# Abcf1 (ATP-binding cassette sub-family F member 1) in Mus musculus (entries 1 to 208 of 416)

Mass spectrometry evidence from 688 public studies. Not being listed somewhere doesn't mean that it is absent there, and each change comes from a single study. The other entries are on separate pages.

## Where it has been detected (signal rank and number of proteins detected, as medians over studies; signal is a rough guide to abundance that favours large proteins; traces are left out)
  reticulocytes; #86 of 2000 (1 study)
  activated CD4+ T cells; #170 of 4600 (2 studies, 150 to 190)
  lymph node T cells; #260 of 7000 (1 study)
  ML-1 cells; #270 of 7000 (1 study)
  B16-F10 cells; #310 of 7400 (1 study)
  E0771 cells; #280 of 6000 (1 study)
  KP-1 cells; #240 of 3600 (1 study)
  B16 cells; #300 of 5600 (1 study)
  pancreatic cancer cells; #340 of 7100 (1 study)
  NSC-34 cells; #350 of 6300 (1 study)
  MH22a cells; #350 of 6300 (1 study)
  LLC cells; #320 of 5500 (1 study)
  KPK cells; #270 of 3700 (1 study)
  Th2 cells; #460 of 7200 (2 studies, 180 to 730)
  N9 microglia; #440 of 6300 (1 study)
  embryo head; #540 of 7400 (1 study)
  Pfa1 embryonic fibroblasts; #300 of 1900 (1 study)
  bone marrow inflammatory monocytes; #590 of 6700 (1 study)
  CLU177 cells; #470 of 4100 (1 study)
  mast cells; #600 of 6600 (1 study)
  cytotoxic T cells; #600 of 6600 (5 studies, 580 to 660)
  IMG microglial cells; #660 of 7700 (2 studies, 610 to 720)
  pancreas; #540 of 4800 (4 studies, 380 to 920)
  cortical astrocytes; #630 of 6500 (1 study)
  MEF cells; #570 of 5100 (1 study)
  blood progenitor cells; #730 of 8300 (1 study)
  Ba/F3 cells; #570 of 4900 (3 studies, 490 to 900)
  activated B cells; #720 of 7800 (2 studies, 690 to 750)
  muscle satellite cells; #440 of 2700 (1 study)
  preCFU-E bone marrow progenitors; #560 of 4400 (1 study)
  CD8+ T cells; #720 of 6500 (14 studies, middle half 570 to 1000)
  gastruloids; #630 of 5000 (1 study)
  BMA3.1A7 cells; #670 of 5500 (1 study)
  spermatogonia; #700 of 5900 (2 studies, 460 to 940)
  CGR8 cells; #710 of 6000 (1 study)
  lung adenocarcinoma cells; #680 of 5500 (1 study)
  LM3 cells; #700 of 5800 (1 study)
  bone marrow pro/pre-B cells; #610 of 4200 (1 study)
  Paneth cells (Mus musculus with Salmonella enterica); #660 of 4600 (1 study)
  J774A.1 cells; #760 of 5900 (1 study)
  head; #750 of 5800 (1 study)
  colon epithelium (Mus musculus with Citrobacter rodentium); #790 of 6300 (1 study)
  preMegE bone marrow progenitors; #640 of 4200 (1 study)
  pluripotent stem cells; #830 of 7000 (1 study)
  fibroblasts; #820 of 6400 (2 studies, 750 to 890)
  diaphragm; #810 of 6100 (1 study)
  visceral adipose tissue; #820 of 6300 (2 studies, 160 to 1500)
  induced regulatory T cells; #640 of 3800 (1 study)
  tenocytes; #830 of 6200 (1 study)
  Paneth cells; #710 of 4600 (1 study)
  RAW264.7 cells; #740 of 4900 (5 studies, 600 to 1100)
  CD4+ T cells; #860 of 6600 (8 studies, middle half 760 to 1100)
  naive CD8+ T cells; #740 of 4700 (2 studies, 590 to 890)
  lung fibroblasts; #920 of 7100 (1 study)
  Pfa1 cells; #700 of 4100 (1 study)
  paw skin; #920 of 6900 (2 studies, 600 to 1200)
  hepatoma cells; #1000 of 8600 (1 study)
  naive CD4+ T cells; #660 of 3500 (4 studies, 520 to 980)
  BV-2 cells; #870 of 6000 (5 studies, 750 to 1000)
  embryonic stem cells; #800 of 5000 (25 studies, middle half 620 to 950)
  spinal cord macrophages; #1000 of 8400 (1 study)
  colon epithelial cells; #780 of 4700 (5 studies, 580 to 2100)
  MutuDC cells; #920 of 6400 (1 study)
  cardiac endothelial cells; #530 of 2100 (1 study)
  Hoxb8-FL cells; #600 of 2600 (1 study)
  glomeruli; #1200 of 9700 (1 study)
  spinal cord stem cell cultures; #820 of 4900 (1 study)
  cortical neurons (Mus musculus with West Nile virus); #820 of 4800 (1 study)
  B cells; #930 of 6000 (3 studies, 440 to 1300)
  mini-oocytes; #940 of 6000 (1 study)
  pancreatic cancer organoids; #860 of 5100 (1 study)
  embryo; #890 of 5400 (2 studies, 820 to 960)
  dorsal root ganglion; #1100 of 7900 (3 studies, 1000 to 1700)
  subcutaneous adipose tissue; #960 of 6200 (2 studies, 200 to 1700)
  C2C12 myoblasts; #510 of 1700 (1 study)
  natural killer cells; #830 of 4600 (2 studies, 680 to 980)
  intestinal epithelial cells; #1100 of 7300 (1 study)
  submandibular gland; #780 of 3900 (1 study)
  blastocyst; #830 of 4300 (4 studies, 410 to 1100)
  NIH-3T3 cells; #890 of 4900 (7 studies, 610 to 1100)
  lineage-negative bone marrow cells; #800 of 4000 (1 study)
  AML cells; #960 of 5600 (1 study)
  spinal cord neural stem cells; #940 of 5400 (1 study)
  neuroblastoma tumor; #1200 of 8200 (2 studies, 1100 to 1200)
  anterior presomitic mesoderm; #1100 of 7500 (1 study)
  lens fiber cells; #630 of 2300 (1 study)
  podocytes; #980 of 5500 (2 studies, 580 to 1400)
  intestinal organoids; #900 of 4600 (3 studies, 800 to 1200)
  immortalized bone marrow-derived macrophages; #890 of 4400 (5 studies, 540 to 1100)
  iKras PDAC cells; #960 of 5100 (1 study)
  lung tumor; #950 of 5000 (2 studies)
  posterior presomitic mesoderm; #1200 of 7400 (1 study)
  ovary; #1100 of 6900 (2 studies, 660 to 1600)
  embryonic fibroblasts; #940 of 4800 (26 studies, middle half 690 to 1100)
  T cells; #1100 of 6100 (3 studies, 820 to 1300)
  γδT17 cells; #1100 of 6100 (1 study)
  intestine; #1200 of 7600 (3 studies, 930 to 2200)
  spleen; #1100 of 6300 (12 studies, middle half 900 to 1300)
  hematopoietic progenitor cells; #1100 of 6600 (1 study)
  somites; #1200 of 7500 (1 study)
  activated splenocytes; #990 of 5000 (1 study)
  cancer-associated fibroblasts; #1000 of 5500 (1 study)
  pericytes; #990 of 5000 (1 study)
  C2C12 cells; #1100 of 6100 (2 studies)
  lens; #780 of 3100 (2 studies, 740 to 830)
  T-cell blasts; #920 of 4100 (1 study)
  immortalized macrophages; #840 of 3400 (2 studies, 700 to 980)
  Neuro-2a cells; #1200 of 6900 (3 studies, 830 to 1500)
  spleen B cells; #1100 of 5900 (2 studies)
  forebrain; #1300 of 7600 (1 study)
  liver sinusoidal endothelial cells; #1200 of 6500 (1 study)
  morula; #590 of 1600 (3 studies, 440 to 810)
  abscess interface (Mus musculus with Staphylococcus aureus); #690 of 2200 (1 study)
  spermatocytes; #1300 of 7000 (1 study)
  forebrain excitatory neurons; #1000 of 4700 (1 study)
  bone marrow-derived macrophages; #1100 of 5100 (11 studies, middle half 940 to 1300)
  Hepa 1-6 cells; #1200 of 6100 (2 studies, 820 to 1600)
  hematopoietic stem cells; #1100 of 5100 (2 studies, 860 to 1400)
  stomach; #1400 of 7700 (3 studies, 1300 to 1600)
  colon (Mus musculus with Citrobacter rodentium); #1100 of 4700 (1 study)
  inhibitory forebrain neurons; #980 of 3800 (1 study)
  8-cell embryo; #700 of 1900 (4 studies, 480 to 920)
  thymus; #1400 of 7800 (3 studies, 820 to 1800)
  neural stem cells; #1000 of 4000 (3 studies, 520 to 1100)
  alveolar macrophages; #1000 of 4000 (1 study)
  kidney abscess (Mus musculus with Staphylococcus aureus); #750 of 2100 (1 study)
  lung tumor-derived cells; #700 of 1800 (1 study)
  osteoclasts; #960 of 3400 (1 study)
  MPC3 cells; #830 of 2500 (1 study)
  oocytes; #1000 of 3600 (4 studies, 850 to 2000)
  embryonic cerebral cortex; #1300 of 6200 (2 studies, 1200 to 1400)
  cardiac outflow tract; #1300 of 6200 (1 study)
  ileum; #1300 of 6100 (1 study)
  jejunum; #1100 of 4500 (4 studies, 560 to 3100)
  Hoxb8 progenitor cells; #1200 of 4800 (1 study)
  Th17 cells; #1100 of 4600 (2 studies, 660 to 1600)
  AML12 cells; #1100 of 4100 (3 studies, 970 to 1200)
  leukemia stem cells; #1300 of 6100 (2 studies, 960 to 1700)
  primary myoblasts; #1200 of 5000 (2 studies, 1200 to 1300)
  skin fibroblasts; #1300 of 5400 (1 study)
  kidney glomerulus; #1600 of 8800 (1 study)
  lacrimal gland; #660 of 1500 (1 study)
  macrophages; #1300 of 5500 (2 studies, 1100 to 1400)
  bone marrow; #1200 of 4400 (4 studies, 900 to 1500)
  neural progenitor cells; #1200 of 4600 (2 studies, 1100 to 1200)
  back skin; #1000 of 3600 (1 study)
  LSK hematopoietic stem and progenitor cells; #690 of 1500 (1 study)
  pancreatic epithelial cells; #1300 of 5400 (1 study)
  late 2-cell embryo; #1300 of 5200 (2 studies, 800 to 1800)
  small cell lung cancer cells; #1400 of 5700 (1 study)
  bEnd.3 cells; #1300 of 5300 (2 studies, 1300 to 1400)
  pre-B cells; #1000 of 3000 (2 studies, 640 to 1400)
  lymph node fibroblastic reticular cells; #970 of 2800 (1 study)
  glomerular endothelial cells; #1200 of 4000 (1 study)
  pancreatic islets; #1600 of 7200 (4 studies, 1400 to 2000)
  gastric epithelial cells; #1200 of 4400 (1 study)
  late 1-cell embryo; #1400 of 5200 (2 studies, 860 to 1900)
  hippocampal neurons; #1600 of 7300 (2 studies, 1500 to 1800)
  large intestine; #1600 of 7300 (1 study)
  cortical neurons; #1400 of 5500 (7 studies, 700 to 2400)
  peritoneal exudate cells; #1300 of 4700 (1 study)
  bone marrow-derived macrophages (Mus musculus with Mycobacterium avium); #900 of 2100 (1 study)
  sublingual gland; #1200 of 3900 (1 study)
  hepatocytes; #1400 of 4900 (4 studies, 940 to 2800)
  neural retina; #1600 of 6200 (2 studies, 1500 to 1600)
  intestinal crypts; #1200 of 3800 (2 studies, 960 to 1400)
  liver; #1400 of 4800 (87 studies, middle half 1100 to 1600)
  liver endothelial cells; #1300 of 4100 (1 study)
  MII oocytes; #1400 of 5200 (3 studies, 870 to 2000)
  bone marrow monocytes; #1300 of 4100 (1 study)
  small intestine epithelium; #1300 of 4200 (2 studies, 1100 to 1500)
  retina; #1200 of 3800 (14 studies, middle half 1000 to 1700)
  Y1 cells; #1200 of 3400 (1 study)
  gonadal adipose tissue; #1600 of 6400 (1 study)
  distal colon; #1500 of 6000 (1 study)
  testis; #1500 of 5500 (8 studies, middle half 860 to 1600)
  GT1-7 cells; #1200 of 3700 (1 study)
  Hoxb8-derived macrophages; #1400 of 5100 (2 studies, 1400 to 1500)
  proximal colon; #1600 of 5900 (1 study)
  CT26 cells; #940 of 2100 (1 study)
  adipose tissue; #1700 of 6500 (1 study)
  spinal cord; #1200 of 3500 (3 studies, 960 to 1900)
  4-cell embryo; #930 of 2000 (3 studies, 710 to 1200)
  epididymal white adipose tissue; #1500 of 5500 (4 studies, 1200 to 2300)
  peritoneal mast cells; #1400 of 4700 (1 study)
  lung; #1600 of 5700 (18 studies, middle half 1400 to 1900)
  bone marrow-derived dendritic cells; #1200 of 3200 (1 study)
  muscle stem cells; #1600 of 5900 (2 studies, 1000 to 2200)
  glomerulus; #1500 of 5100 (4 studies, 1100 to 2000)
  subcutaneous white adipose tissue; #1600 of 6100 (3 studies, 750 to 2300)
  cultured microglia; #1800 of 7000 (1 study)
  aorta; #1400 of 4400 (3 studies, 950 to 2300)
  mesangial cells; #1300 of 3500 (1 study)
  heart left ventricle; #1400 of 4200 (5 studies, 1100 to 2100)
  microglia; #1600 of 5600 (10 studies, middle half 860 to 2000)
  forepaw; #1300 of 3500 (1 study)
  RAW264.7 cells (Mus musculus with Streptococcus suis); #1200 of 2800 (1 study)
  thalamus; #2100 of 8800 (1 study)
  MIN6 cells; #1700 of 5600 (2 studies, 1100 to 2200)
  activated T cells; #1000 of 2300 (1 study)
  C2C12 myotubes; #1300 of 3700 (4 studies, 910 to 1800)
  retinal progenitor cells; #1500 of 4700 (1 study)
  colon; #1400 of 3900 (9 studies, middle half 1300 to 1600)
  full-grown oocytes; #1300 of 3200 (2 studies, 1100 to 1400)
  TtT/GF cells; #990 of 2000 (1 study)
  small intestine; #1700 of 6000 (2 studies, 830 to 2600)
  cardiomyocytes; #1700 of 5800 (2 studies, 900 to 2500)
  mammary tumor cells; #1200 of 2800 (2 studies, 930 to 1400)